## Whole-cell proteome of human DLD-1 colorectal cancer cells carrying degron-tagged TPR (rows 1–257 of 2576)

These are total urea lysates of DLD-1 colorectal cancer cells in which both copies of the nuclear basket nucleoporin TPR were tagged with an auxin-inducible degron. Without auxin the tagged TPR is stable, so this sample represents the unperturbed line. Proteins were quantified with isobaric TMT labels.

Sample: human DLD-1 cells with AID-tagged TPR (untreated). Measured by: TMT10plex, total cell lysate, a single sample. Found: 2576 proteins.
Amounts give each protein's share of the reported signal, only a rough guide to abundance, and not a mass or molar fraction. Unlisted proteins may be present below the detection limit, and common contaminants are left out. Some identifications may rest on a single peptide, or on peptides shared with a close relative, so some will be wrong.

| rank | gene | accession | protein name | abundance (ppm) |
| --- | --- | --- | --- | --- |
| 1 | GAPDH | P04406 | Glyceraldehyde-3-phosphate dehydrogenase | 33000 |
| 2 | PKM | P14618 | Pyruvate kinase PKM | 22000 |
| 3 | ENO1 | P06733 | Alpha-enolase | 20000 |
| 4 | PPIA | P62937 | Peptidyl-prolyl cis-trans isomerase A | 20000 |
| 5 | ANXA2 | P07355 | Annexin A2 | 16000 |
| 6 | HSPD1 | P10809 | 60 kDa heat shock protein, mitochondrial | 16000 |
| 7 | HSP90AA1 | P07900 | Heat shock protein HSP 90-alpha | 12000 |
| 8 | H4C1 | P62805 | Histone H4 | 11000 |
| 9 | HSPA8 | P11142 | Heat shock cognate 71 kDa protein | 10000 |
| 10 | HSPA5 | P11021 | Endoplasmic reticulum chaperone BiP | 10000 |
| 11 | AHNAK | Q09666 | Neuroblast differentiation-associated protein AHNAK | 10000 |
| 12 | EEF2 | P13639 | Elongation factor 2 | 10000 |
| 13 | PLEC | Q15149 | Plectin | 7900 |
| 14 | PRDX1 | Q06830 | Peroxiredoxin-1 | 7300 |
| 15 | PDIA3 | P30101 | Protein disulfide-isomerase A3 | 7200 |
| 16 | HSP90B1 | P14625 | Endoplasmin | 7000 |
| 17 | NPM1 | P06748 | Nucleophosmin | 6900 |
| 18 | NCL | P19338 | Nucleolin | 6700 |
| 19 | LDHB | P07195 | L-lactate dehydrogenase B chain | 6700 |
| 20 | HSPE1 | P61604 | 10 kDa heat shock protein, mitochondrial | 6600 |
| 21 | ALDOA | P04075 | Fructose-bisphosphate aldolase A | 6300 |
| 22 | AGR2 | O95994 | Anterior gradient protein 2 homolog | 6000 |
| 23 | HSPB1 | P04792 | Heat shock protein beta-1 | 5900 |
| 24 | HNRNPK | P61978 | Heterogeneous nuclear ribonucleoprotein K | 5800 |
| 25 | EEF1A1 | P68104 | Elongation factor 1-alpha 1 | 5700 |
| 26 | YWHAZ | P63104 | 14-3-3 protein zeta/delta | 5700 |
| 27 | PGK1 | P00558 | Phosphoglycerate kinase 1 | 5500 |
| 28 | HNRNPA2B1 | P22626 | Heterogeneous nuclear ribonucleoproteins A2/B1 | 5400 |
| 29 | HSP90AB1 | P08238 | Heat shock protein HSP 90-beta | 5400 |
| 30 | LDHA | P00338 | L-lactate dehydrogenase A chain | 5400 |
| 31 | PRDX2 | P32119 | Peroxiredoxin-2 | 5300 |
| 32 | PFN1 | P07737 | Profilin-1 | 5100 |
| 33 | VCP | P55072 | Transitional endoplasmic reticulum ATPase | 5000 |
| 34 | FLNA | P21333 | Filamin-A | 4900 |
| 35 | HNRNPM | P52272 | Heterogeneous nuclear ribonucleoprotein M | 4900 |
| 36 | MYH9 | P35579 | Myosin-9 | 4900 |
| 37 | PPIB | P23284 | Peptidyl-prolyl cis-trans isomerase B | 4500 |
| 38 | P4HB | P07237 | Protein disulfide-isomerase | 4500 |
| 39 | CLTC | Q00610 | Clathrin heavy chain 1 | 4300 |
| 40 | HSPA9 | P38646 | Stress-70 protein, mitochondrial | 4300 |
| 41 | TPI1 | P60174 | Triosephosphate isomerase | 4100 |
| 42 | CCT2 | P78371 | T-complex protein 1 subunit beta | 3700 |
| 43 | LMNA | P02545 | Prelamin-A/C | 3700 |
| 44 | GSTP1 | P09211 | Glutathione S-transferase P | 3600 |
| 45 | FASN | P49327 | Fatty acid synthase | 3600 |
| 46 | MDH2 | P40926 | Malate dehydrogenase, mitochondrial | 3500 |
| 47 | PRKDC | P78527 | DNA-dependent protein kinase catalytic subunit | 3500 |
| 48 | CCT4 | P50991 | T-complex protein 1 subunit delta | 3400 |
| 49 | RAN | P62826 | GTP-binding nuclear protein Ran | 3400 |
| 50 | CLIC1 | O00299 | Chloride intracellular channel protein 1 | 3300 |
| 51 | FLNB | O75369 | Filamin-B | 3300 |
| 52 | DSP | P15924 | Desmoplakin | 3300 |
| 53 | CALR | P27797 | Calreticulin | 3200 |
| 54 | PHGDH | O43175 | D-3-phosphoglycerate dehydrogenase | 3200 |
| 55 | HNRNPU | Q00839 | Heterogeneous nuclear ribonucleoprotein U | 3100 |
| 56 | CCT7 | Q99832 | T-complex protein 1 subunit eta | 3100 |
| 57 | UBA1 | P22314 | Ubiquitin-like modifier-activating enzyme 1 | 3100 |
| 58 | YWHAE | P62258 | 14-3-3 protein epsilon | 3100 |
| 59 | EPRS1 | P07814 | Bifunctional glutamate/proline--tRNA ligase | 3000 |
| 60 | ATP5F1B | P06576 | ATP synthase F(1) complex subunit beta, mitochondrial | 3000 |
| 61 | CCT8 | P50990 | T-complex protein 1 subunit theta | 2900 |
| 62 | RACK1 | P63244 | Small ribosomal subunit protein RACK1 | 2900 |
| 63 | DYNC1H1 | Q14204 | Cytoplasmic dynein 1 heavy chain 1 | 2900 |
| 64 | TUBB | P07437 | Tubulin beta chain | 2900 |
| 65 | ATP5F1A | P25705 | ATP synthase F(1) complex subunit alpha, mitochondrial | 2900 |
| 66 | GPI | P06744 | Glucose-6-phosphate isomerase | 2900 |
| 67 | CCT3 | P49368 | T-complex protein 1 subunit gamma | 2800 |
| 68 | RPL4 | P36578 | Large ribosomal subunit protein uL4 | 2800 |
| 69 | LRPPRC | P42704 | Leucine-rich PPR motif-containing protein, mitochondrial | 2800 |
| 70 | HMGB1 | P09429 | High mobility group protein B1 | 2700 |
| 71 | HNRNPA1 | P09651 | Heterogeneous nuclear ribonucleoprotein A1 | 2600 |
| 72 | NONO | Q15233 | Non-POU domain-containing octamer-binding protein | 2600 |
| 73 | EZR | P15311 | Ezrin | 2600 |
| 74 | VDAC1 | P21796 | Non-selective voltage-gated ion channel VDAC1 | 2600 |
| 75 | STIP1 | P31948 | Stress-induced-phosphoprotein 1 | 2500 |
| 76 | XRCC5 | P13010 | X-ray repair cross-complementing protein 5 | 2500 |
| 77 | CANX | P27824 | Calnexin | 2500 |
| 78 | CCT5 | P48643 | T-complex protein 1 subunit epsilon | 2500 |
| 79 | VCL | P18206 | Vinculin | 2500 |
| 80 | MIF | P14174 | Macrophage migration inhibitory factor | 2500 |
| 81 | CFL1 | P23528 | Cofilin-1 | 2400 |
| 82 | PCNA | P12004 | Proliferating cell nuclear antigen | 2400 |
| 83 | TCP1 | P17987 | T-complex protein 1 subunit alpha | 2400 |
| 84 | PDIA6 | Q15084 | Protein disulfide-isomerase A6 | 2300 |
| 85 | RPS3 | P23396 | Small ribosomal subunit protein uS3 | 2300 |
| 86 | LGALS3 | P17931 | Galectin-3 | 2300 |
| 87 | GANAB | Q14697 | Neutral alpha-glucosidase AB | 2300 |
| 88 | KPNB1 | Q14974 | Importin subunit beta-1 | 2300 |
| 89 | PDIA4 | P13667 | Protein disulfide-isomerase A4 | 2200 |
| 90 | PARP1 | P09874 | Poly [ADP-ribose] polymerase 1 | 2200 |
| 91 | HNRNPL | P14866 | Heterogeneous nuclear ribonucleoprotein L | 2200 |
| 92 | G6PD | P11413 | Glucose-6-phosphate 1-dehydrogenase | 2200 |
| 93 | RPS12 | P25398 | Small ribosomal subunit protein eS12 | 2200 |
| 94 | TKT | P29401 | Transketolase | 2200 |
| 95 | MTHFD1 | P11586 | C-1-tetrahydrofolate synthase, cytoplasmic | 2200 |
| 96 | XRCC6 | P12956 | X-ray repair cross-complementing protein 6 | 2100 |
| 97 | PGD | P52209 | 6-phosphogluconate dehydrogenase, decarboxylating | 2100 |
| 98 | CCT6A | P40227 | T-complex protein 1 subunit zeta | 2100 |
| 99 | TRIM28 | Q13263 | Transcription intermediary factor 1-beta | 2100 |
| 100 | SPTBN1 | Q01082 | Spectrin beta chain, non-erythrocytic 1 | 2100 |
| 101 | ACTN4 | O43707 | Alpha-actinin-4 | 2100 |
| 102 | RPL7 | P18124 | Large ribosomal subunit protein uL30 | 2100 |
| 103 | EEF1G | P26641 | Elongation factor 1-gamma | 2100 |
| 104 | IDH1 | O75874 | Isocitrate dehydrogenase [NADP] cytoplasmic | 2000 |
| 105 | GART | P22102 | Trifunctional purine biosynthetic protein adenosine-3 | 2000 |
| 106 | HSPA4 | P34932 | Heat shock 70 kDa protein 4 | 2000 |
| 107 | PAICS | P22234 | Bifunctional phosphoribosylaminoimidazole carboxylase/phosphoribosylaminoimidazole succinocarboxamide synthetase | 2000 |
| 108 | SFPQ | P23246 | Splicing factor, proline- and glutamine-rich | 2000 |
| 109 | RPL11 | P62913 | Large ribosomal subunit protein uL5 | 1900 |
| 110 | RPSA | P08865 | Small ribosomal subunit protein uS2 | 1900 |
| 111 | SRSF3 | P84103 | Serine/arginine-rich splicing factor 3 | 1900 |
| 112 | DHX9 | Q08211 | ATP-dependent RNA helicase A | 1800 |
| 113 | UGDH | O60701 | UDP-glucose 6-dehydrogenase | 1800 |
| 114 | LMNB1 | P20700 | Lamin-B1 | 1800 |
| 115 | EIF3A | Q14152 | Eukaryotic translation initiation factor 3 subunit A | 1800 |
| 116 | SPTAN1 | Q13813 | Spectrin alpha chain, non-erythrocytic 1 | 1800 |
| 117 | ACTB | P60709 | Actin, cytoplasmic 1 | 1800 |
| 118 | ACLY | P53396 | ATP-citrate synthase | 1800 |
| 119 | PHB2 | Q99623 | Prohibitin-2 | 1800 |
| 120 | SLC25A3 | Q00325 | Solute carrier family 25 member 3 | 1800 |
| 121 | ATIC | P31939 | Bifunctional purine biosynthesis protein ATIC | 1800 |
| 122 | YARS1 | P54577 | Tyrosine--tRNA ligase, cytoplasmic | 1800 |
| 123 | H1-5 | P16401 | Histone H1.5 | 1800 |
| 124 | RPL3 | P39023 | Large ribosomal subunit protein uL3 | 1700 |
| 125 | KHSRP | Q92945 | Far upstream element-binding protein 2 | 1700 |
| 126 | CTSD | P07339 | Cathepsin D | 1700 |
| 127 | SHMT2 | P34897 | Serine hydroxymethyltransferase, mitochondrial | 1700 |
| 128 | RPS2 | P15880 | Small ribosomal subunit protein uS5 | 1700 |
| 129 | PHB1 | P35232 | Prohibitin 1 | 1700 |
| 130 | RPS19 | P39019 | Small ribosomal subunit protein eS19 | 1700 |
| 131 | TUFM | P49411 | Elongation factor Tu, mitochondrial | 1700 |
| 132 | RPLP0 | P05388 | Large ribosomal subunit protein uL10 | 1700 |
| 133 | PTMA | P06454 | Prothymosin alpha | 1700 |
| 134 | WDR1 | O75083 | WD repeat-containing protein 1 | 1700 |
| 135 | RPL6 | Q02878 | Large ribosomal subunit protein eL6 | 1600 |
| 136 | HNRNPA3 | P51991 | Heterogeneous nuclear ribonucleoprotein A3 | 1600 |
| 137 | RPN1 | P04843 | Dolichyl-diphosphooligosaccharide--protein glycosyltransferase subunit 1 | 1600 |
| 138 | MATR3 | P43243 | Matrin-3 | 1600 |
| 139 | RPS4X | P62701 | Small ribosomal subunit protein eS4, X isoform | 1500 |
| 140 | PRKCSH | P14314 | Glucosidase 2 subunit beta | 1500 |
| 141 | RPS8 | P62241 | Small ribosomal subunit protein eS8 | 1500 |
| 142 | IMPDH2 | P12268 | Inosine-5'-monophosphate dehydrogenase 2 | 1500 |
| 143 | PTGES3 | Q15185 | Prostaglandin E synthase 3 | 1500 |
| 144 | RPS11 | P62280 | Small ribosomal subunit protein uS17 | 1500 |
| 145 | DDX5 | P17844 | Probable ATP-dependent RNA helicase DDX5 | 1500 |
| 146 | PA2G4 | Q9UQ80 | Proliferation-associated protein 2G4 | 1500 |
| 147 | VDAC2 | P45880 | Non-selective voltage-gated ion channel VDAC2 | 1500 |
| 148 | UGP2 | Q16851 | UTP--glucose-1-phosphate uridylyltransferase | 1500 |
| 149 | PEBP1 | P30086 | Phosphatidylethanolamine-binding protein 1 | 1500 |
| 150 | PSAT1 | Q9Y617 | Phosphoserine aminotransferase | 1400 |
| 151 | RPL13 | P26373 | Large ribosomal subunit protein eL13 | 1400 |
| 152 | SET | Q01105 | Protein SET | 1400 |
| 153 | TUBA4A | P68366 | Tubulin alpha-4A chain | 1400 |
| 154 | RPS3A | P61247 | Small ribosomal subunit protein eS1 | 1400 |
| 155 | NASP | P49321 | Nuclear autoantigenic sperm protein | 1400 |
| 156 | HSPH1 | Q92598 | Heat shock protein 105 kDa | 1400 |
| 157 | IARS1 | P41252 | Isoleucine--tRNA ligase, cytoplasmic | 1400 |
| 158 | SRSF1 | Q07955 | Serine/arginine-rich splicing factor 1 | 1400 |
| 159 | RPL5 | P46777 | Large ribosomal subunit protein uL18 | 1400 |
| 160 | PCBP1 | Q15365 | Poly(rC)-binding protein 1 | 1400 |
| 161 | CAND1 | Q86VP6 | Cullin-associated NEDD8-dissociated protein 1 | 1300 |
| 162 | YWHAQ | P27348 | 14-3-3 protein theta | 1300 |
| 163 | RPL13A | P40429 | Large ribosomal subunit protein uL13 | 1300 |
| 164 | EIF4A1 | P60842 | Eukaryotic initiation factor 4A-I | 1300 |
| 165 | RPL7A | P62424 | Large ribosomal subunit protein eL8 | 1300 |
| 166 | RPS15A | P62244 | Small ribosomal subunit protein uS8 | 1300 |
| 167 | RARS1 | P54136 | Arginine--tRNA ligase, cytoplasmic | 1300 |
| 168 | TXN | P10599 | Thioredoxin | 1300 |
| 169 | EEF1D | P29692 | Elongation factor 1-delta | 1300 |
| 170 | RPS9 | P46781 | Small ribosomal subunit protein uS4 | 1300 |
| 171 | RPL32 | P62910 | Large ribosomal subunit protein eL32 | 1300 |
| 172 | IPO5 | O00410 | Importin-5 | 1300 |
| 173 | MYL6 | P60660 | Myosin light polypeptide 6 | 1300 |
| 174 | HNRNPD | Q14103 | Heterogeneous nuclear ribonucleoprotein D0 | 1300 |
| 175 | CAP1 | Q01518 | Adenylyl cyclase-associated protein 1 | 1200 |
| 176 | RPS5 | P46782 | Small ribosomal subunit protein uS7 | 1200 |
| 177 | PPA1 | Q15181 | Inorganic pyrophosphatase | 1200 |
| 178 | TARS1 | P26639 | Threonine--tRNA ligase 1, cytoplasmic | 1200 |
| 179 | GARS1 | P41250 | Glycine--tRNA ligase | 1200 |
| 180 | PSMA6 | P60900 | Proteasome subunit alpha type-6 | 1200 |
| 181 | PDCD6IP | Q8WUM4 | Programmed cell death 6-interacting protein | 1200 |
| 182 | CAPZB | P47756 | F-actin-capping protein subunit beta | 1200 |
| 183 | RPS16 | P62249 | Small ribosomal subunit protein uS9 | 1200 |
| 184 | JUP | P14923 | Junction plakoglobin | 1200 |
| 185 | HNRNPC | P07910 | Heterogeneous nuclear ribonucleoproteins C1/C2 | 1200 |
| 186 | RPL10 | P27635 | Large ribosomal subunit protein uL16 | 1100 |
| 187 | FH | P07954 | Fumarate hydratase, mitochondrial | 1100 |
| 188 | PPL | O60437 | Periplakin | 1100 |
| 189 | SSRP1 | Q08945 | FACT complex subunit SSRP1 | 1100 |
| 190 | CDC37 | Q16543 | Hsp90 co-chaperone Cdc37 | 1100 |
| 191 | RPL12 | P30050 | Large ribosomal subunit protein uL11 | 1100 |
| 192 | HNRNPH1 | P31943 | Heterogeneous nuclear ribonucleoprotein H | 1100 |
| 193 | OLA1 | Q9NTK5 | Obg-like ATPase 1 | 1100 |
| 194 | TLN1 | Q9Y490 | Talin-1 | 1100 |
| 195 | GCN1 | Q92616 | Stalled ribosome sensor GCN1 | 1100 |
| 196 | SLC3A2 | P08195 | Amino acid transporter heavy chain SLC3A2 | 1100 |
| 197 | DDB1 | Q16531 | DNA damage-binding protein 1 | 1100 |
| 198 | LMNB2 | Q03252 | Lamin-B2 | 1100 |
| 199 | CACYBP | Q9HB71 | Calcyclin-binding protein | 1100 |
| 200 | RPL8 | P62917 | Large ribosomal subunit protein uL2 | 1100 |
| 201 | SUPT16H | Q9Y5B9 | FACT complex subunit SPT16 | 1100 |
| 202 | HYOU1 | Q9Y4L1 | Hypoxia up-regulated protein 1 | 1100 |
| 203 | MCM3 | P25205 | DNA replication licensing factor MCM3 | 1000 |
| 204 | RPL23A | P62750 | Large ribosomal subunit protein uL23 | 1000 |
| 205 | DDX17 | Q92841 | Probable ATP-dependent RNA helicase DDX17 | 1000 |
| 206 | FAT1 | Q14517 | Protocadherin Fat 1 | 1000 |
| 207 | TFRC | P02786 | Transferrin receptor protein 1 | 1000 |
| 208 | HNRNPDL | O14979 | Heterogeneous nuclear ribonucleoprotein D-like | 1000 |
| 209 | CAPN1 | P07384 | Calpain-1 catalytic subunit | 1000 |
| 210 | MCM7 | P33993 | DNA replication licensing factor MCM7 | 1000 |
| 211 | VARS1 | P26640 | Valine--tRNA ligase | 990 |
| 212 | RPL10A | P62906 | Large ribosomal subunit protein uL1 | 990 |
| 213 | PSMA1 | P25786 | Proteasome subunit alpha type-1 | 980 |
| 214 | TXNDC5 | Q8NBS9 | Thioredoxin domain-containing protein 5 | 980 |
| 215 | RANBP1 | P43487 | Ran-specific GTPase-activating protein | 980 |
| 216 | HNRNPAB | Q99729 | Heterogeneous nuclear ribonucleoprotein A/B | 970 |
| 217 | DHX15 | O43143 | ATP-dependent RNA helicase DHX15 | 970 |
| 218 | ABCE1 | P61221 | ATP-binding cassette sub-family E member 1 | 970 |
| 219 | RPS25 | P62851 | Small ribosomal subunit protein eS25 | 960 |
| 220 | CKAP4 | Q07065 | Cytoskeleton-associated protein 4 | 960 |
| 221 | RPLP2 | P05387 | Large ribosomal subunit protein P2 | 960 |
| 222 | PPP2R1A | P30153 | Serine/threonine-protein phosphatase 2A 65 kDa regulatory subunit A alpha isoform | 960 |
| 223 | CORO1A | P31146 | Coronin-1A | 960 |
| 224 | PSMA4 | P25789 | Proteasome subunit alpha type-4 | 950 |
| 225 | RPL30 | P62888 | Large ribosomal subunit protein eL30 | 940 |
| 226 | SNRPB | P14678 | Small nuclear ribonucleoprotein-associated proteins B and B' | 940 |
| 227 | EIF2S3 | P41091 | Eukaryotic translation initiation factor 2 subunit 3 | 940 |
| 228 | SLC25A5 | P05141 | ADP/ATP translocase 2 | 940 |
| 229 | KARS1 | Q15046 | Lysine--tRNA ligase | 930 |
| 230 | SSB | P05455 | Lupus La protein | 930 |
| 231 | ST13 | P50502 | Hsc70-interacting protein | 930 |
| 232 | CS | O75390 | Citrate synthase, mitochondrial | 920 |
| 233 | ATP1A1 | P05023 | Sodium/potassium-transporting ATPase subunit alpha-1 | 920 |
| 234 | ERH | P84090 | Enhancer of rudimentary homolog | 920 |
| 235 | SND1 | Q7KZF4 | Staphylococcal nuclease domain-containing protein 1 | 920 |
| 236 | XPO1 | O14980 | Exportin-1 | 910 |
| 237 | RUVBL2 | Q9Y230 | RuvB-like 2 | 910 |
| 238 | RPS6 | P62753 | Small ribosomal subunit protein eS6 | 910 |
| 239 | EEF1B2 | P24534 | Elongation factor 1-beta | 900 |
| 240 | PTBP1 | P26599 | Polypyrimidine tract-binding protein 1 | 900 |
| 241 | LAP3 | P28838 | Cytosol aminopeptidase | 900 |
| 242 | HSD17B4 | P51659 | Peroxisomal multifunctional enzyme type 2 | 890 |
| 243 | PSMC6 | P62333 | 26S proteasome regulatory subunit 10B | 890 |
| 244 | ATP2A2 | P16615 | Sarcoplasmic/endoplasmic reticulum calcium ATPase 2 | 890 |
| 245 | RPS10 | P46783 | Small ribosomal subunit protein eS10 | 870 |
| 246 | RPL19 | P84098 | Large ribosomal subunit protein eL19 | 870 |
| 247 | HADHA | P40939 | Trifunctional enzyme subunit alpha, mitochondrial | 860 |
| 248 | MYOF | Q9NZM1 | Myoferlin | 860 |
| 249 | NAP1L1 | P55209 | Nucleosome assembly protein 1-like 1 | 860 |
| 250 | RPS7 | P62081 | Small ribosomal subunit protein eS7 | 850 |
| 251 | RPS18 | P62269 | Small ribosomal subunit protein uS13 | 850 |
| 252 | ACTG1 | P63261 | Actin, cytoplasmic 2 | 840 |
| 253 | ACTR3 | P61158 | Actin-related protein 3 | 840 |
| 254 | FKBP4 | Q02790 | Peptidyl-prolyl cis-trans isomerase FKBP4 | 840 |
| 255 | TPT1 | P13693 | Translationally-controlled tumor protein | 840 |
| 256 | PSMC3 | P17980 | 26S proteasome regulatory subunit 6A | 840 |
| 257 | RPS20 | P60866 | Small ribosomal subunit protein uS10 | 840 |

Glycolytic enzymes (GAPDH, PKM, ENO1, ALDOA, PGK1), chaperones of the cytosol, ER and mitochondria, and translation elongation factors dominate, as expected for a cultured cell line. AGR2, a secretory protein typical of intestinal goblet cells, ranks high, in keeping with the colorectal origin of DLD-1.